# ISCU (Iron-sulfur cluster scaffold homolog (E. coli)) in Bos taurus

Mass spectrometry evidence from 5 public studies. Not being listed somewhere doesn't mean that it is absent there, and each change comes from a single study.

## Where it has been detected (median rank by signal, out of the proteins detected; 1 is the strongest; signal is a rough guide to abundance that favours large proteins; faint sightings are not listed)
• sperm: no. 710 of 2500 (1 study)
• testis: no. 1200 of 4400 (1 study)
• granulosa cells: no. 1800 of 4100 (1 study)
• anterior pituitary: no. 2600 of 3800 (1 study)

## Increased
• estrous cycle day 8-12 vs day 5-7 — corpus luteum of German Fleckvieh dairy cows — 1.7x (n=8)